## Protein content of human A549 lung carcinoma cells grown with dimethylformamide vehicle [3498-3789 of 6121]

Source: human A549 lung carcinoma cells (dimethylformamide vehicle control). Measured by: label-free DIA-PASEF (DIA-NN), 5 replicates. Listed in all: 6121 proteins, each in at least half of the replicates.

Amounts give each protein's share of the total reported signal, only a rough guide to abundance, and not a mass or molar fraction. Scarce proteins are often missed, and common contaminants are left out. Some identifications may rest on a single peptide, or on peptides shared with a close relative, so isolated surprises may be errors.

GDAP1: 31 ppm; SBNO1: 31 ppm; MOB1B: 31 ppm; SPAG1: 31 ppm; AK6: 31 ppm; DIAPH2: 31 ppm; GEMIN6: 31 ppm; PPP4R2: 31 ppm; POLR2C: 31 ppm; AGPAT5: 31 ppm; LAMTOR1: 31 ppm; HLA-DMB: 31 ppm; AAMDC: 31 ppm; UBR7: 31 ppm; SEC24A: 31 ppm; GBP2: 31 ppm; IGF2BP2: 31 ppm; DDX10: 31 ppm; WDR26: 31 ppm; SNX27: 31 ppm; TMEM258: 31 ppm; ERVK3-1: 31 ppm.
RPE: 31 ppm; BRK1: 31 ppm; PIGK: 31 ppm; NRF1: 31 ppm; CFAP20: 31 ppm; EHBP1: 31 ppm; NXF1: 31 ppm; MMAA: 31 ppm; EEFSEC: 31 ppm; CCDC93: 31 ppm; RAB11FIP1: 31 ppm; BNIP2: 31 ppm; PCCB: 31 ppm; COPS5: 31 ppm; ADSS1: 31 ppm; TM7SF2: 31 ppm; SMYD5: 31 ppm; GCFC2: 30 ppm; PRMT9: 30 ppm; AP4M1: 30 ppm; SP100: 30 ppm; BRCC3: 30 ppm.
JTB: 30 ppm; ATRN: 30 ppm; NUDT9: 30 ppm; CHMP7: 30 ppm; KDM6A: 30 ppm; CD70: 30 ppm; TOR1B: 30 ppm; COMMD4: 30 ppm; CHCHD5: 30 ppm; RIDA: 30 ppm; CASK: 30 ppm; AP1S1: 30 ppm; ERAL1: 30 ppm; PLCB3: 30 ppm; RPRD1A: 30 ppm; ABHD13: 30 ppm; DHRS4: 30 ppm; GALC: 30 ppm; UBXN6: 30 ppm; GSTM3: 30 ppm; CTU2: 30 ppm; TPP1: 30 ppm.
ARSB: 30 ppm; AKAP8L: 30 ppm; CPM: 30 ppm; RING1: 30 ppm; POLR3F: 30 ppm; CHUK: 30 ppm; ZC3HAV1L: 30 ppm; EMSY: 30 ppm; UBL5: 30 ppm, seen in 4 of 5; ZNF281: 30 ppm; UBE2E3: 30 ppm; TFPI: 30 ppm; DAPK1: 30 ppm; MAGED4: 30 ppm; HAUS1: 30 ppm; JAGN1: 30 ppm; TLE1: 30 ppm; DHODH: 30 ppm; CRBN: 30 ppm; TTK: 30 ppm; ACBD3: 30 ppm; ZBTB8OS: 30 ppm.
WDR46: 30 ppm; TBL1XR1: 30 ppm; DTD1: 30 ppm; TEX264: 30 ppm; TIMM10B: 30 ppm; PAXX: 30 ppm; MED12: 30 ppm; CGAS: 30 ppm; NSMCE4A: 30 ppm; SCAF11: 29 ppm; LIMA1: 29 ppm; GOLGA2: 29 ppm; NMRAL1: 29 ppm; EPHA2: 29 ppm; NLRX1: 29 ppm; SLC30A1: 29 ppm; POLD3: 29 ppm; NFAT5: 29 ppm; GLCE: 29 ppm; PCF11: 29 ppm; USE1: 29 ppm; CAMKK2: 29 ppm.
LPCAT2: 29 ppm; LYSMD2: 29 ppm; PARD3: 29 ppm; TMT1B: 29 ppm; WRAP53: 29 ppm; TIMMDC1: 29 ppm; CMIP: 29 ppm; HDHD3: 29 ppm; NSMCE2: 29 ppm; GOLPH3L: 29 ppm; XPNPEP3: 29 ppm; THOC5: 29 ppm; PDPR: 29 ppm; FLCN: 29 ppm; PXK: 29 ppm; ZNFX1: 29 ppm; TBC1D17: 29 ppm; OTULIN: 29 ppm; MYCBP: 29 ppm; SNRPGP15: 29 ppm; SNX8: 29 ppm; ABR: 29 ppm.
NSUN4: 29 ppm; POLR1B: 29 ppm; MEN1: 29 ppm; ASAP1: 29 ppm; NEK7: 29 ppm; TMEM192: 29 ppm; RBM45: 29 ppm; WDR82: 29 ppm; SPPL2A: 29 ppm; TRMT2A: 29 ppm; NARS2: 29 ppm; GM2A: 29 ppm; TTC19: 29 ppm; DOCK7: 29 ppm; UQCR10: 29 ppm; TTC27: 29 ppm; GRN: 29 ppm; PPIL3: 29 ppm; CAVIN3: 29 ppm, seen in 4 of 5; NDUFAF4: 29 ppm; RGS10: 29 ppm; ERI1: 29 ppm.
WDR13: 29 ppm; RABEPK: 29 ppm; RTF1: 28 ppm; KCNAB2: 28 ppm; FUCA1: 28 ppm; LMAN2L: 28 ppm; LRRC58: 28 ppm; CWC27: 28 ppm; PECR: 28 ppm; RIOX2: 28 ppm; DPH6: 28 ppm; PACSIN3: 28 ppm; PCID2: 28 ppm; UQCC1: 28 ppm; POLR2I: 28 ppm; SRA1: 28 ppm; MICAL2: 28 ppm; WDFY1: 28 ppm; ARHGEF28: 28 ppm; MCAT: 28 ppm; PPP1R13L: 28 ppm; MSMO1: 28 ppm.
PAFAH2: 28 ppm; MRI1: 28 ppm; PIP4P1: 28 ppm; WAC: 28 ppm; UAP1L1: 28 ppm; CHTOP: 28 ppm; MAN1A2: 28 ppm; LIPA: 28 ppm; MIOS: 28 ppm; SNAP23: 28 ppm; FANCD2: 28 ppm; ELP2: 28 ppm; NPC1: 28 ppm; DDRGK1: 28 ppm; THTPA: 28 ppm; VPS28: 28 ppm; C19orf25: 28 ppm; RABAC1: 28 ppm; SLC23A2: 28 ppm; TIMM8B: 28 ppm; RACGAP1: 28 ppm; URI1: 28 ppm.
AIRIM: 28 ppm; MOSPD2: 28 ppm; ME3: 28 ppm; COMMD3: 28 ppm; MTPAP: 28 ppm; MAPRE3: 28 ppm; RNASEH2A: 28 ppm; HEBP2: 28 ppm; DHX16: 28 ppm; RUSF1: 28 ppm; ACOX3: 28 ppm; VIPAS39: 28 ppm; SDF2: 28 ppm; RBM28: 28 ppm; MTA1: 28 ppm; MRPL49: 28 ppm; CIAO2A: 28 ppm; THYN1: 28 ppm; CTSC: 28 ppm; PRKAG1: 28 ppm; TMEM120A: 28 ppm; MICOS13: 28 ppm.
UBE4A: 28 ppm; STXBP1: 28 ppm; NOP53: 28 ppm; HEATR5B: 27 ppm; VAV2: 27 ppm; MFGE8: 27 ppm; BPTF: 27 ppm; LEMD3: 27 ppm; TRAPPC13: 27 ppm; ERBB2: 27 ppm; OTUD7B: 27 ppm; IFT80: 27 ppm; BAZ2A: 27 ppm; FRG1: 27 ppm; P3H2: 27 ppm; ABHD11: 27 ppm; IKBKG: 27 ppm; DCAF13: 27 ppm; DCXR: 27 ppm; ARIH1: 27 ppm; TRIP13: 27 ppm; DKK1: 27 ppm.
UPF2: 27 ppm; MED4: 27 ppm; ARHGEF7: 27 ppm; ATG5: 27 ppm; MPDZ: 27 ppm; NIPSNAP3A: 27 ppm; MT2A: 27 ppm; RIPK1: 27 ppm; CMSS1: 27 ppm; EMC8: 27 ppm; UPP1: 27 ppm; TSEN15: 27 ppm; C2orf72: 27 ppm; ATG2B: 27 ppm; CD99L2: 27 ppm; IMP4: 27 ppm; NUDT19: 27 ppm; CEP170: 27 ppm; UFC1: 27 ppm; HERC4: 27 ppm; KMT2A: 27 ppm; MED14: 27 ppm.
GTF2H4: 27 ppm; EMC9: 27 ppm; PEA15: 27 ppm; C5orf22: 27 ppm; NIPA1: 27 ppm; MCCC1: 27 ppm; TNFAIP8: 27 ppm; ARHGEF39: 27 ppm; COMMD6: 27 ppm; MIDEAS: 27 ppm, seen in 4 of 5; MTIF2: 27 ppm; TMUB1: 27 ppm; ARHGAP12: 27 ppm; FAM50A: 27 ppm; RFC1: 27 ppm; TGFBRAP1: 27 ppm; SRPK1: 27 ppm; TMEM177: 27 ppm; DNAH9: 27 ppm, seen in 4 of 5; TRPT1: 27 ppm; POLDIP3: 27 ppm; CD55: 27 ppm.
CNOT3: 27 ppm; RAB4A: 27 ppm; POLR1G: 27 ppm; APPL1: 27 ppm; KIAA2013: 27 ppm; SPATS2L: 27 ppm.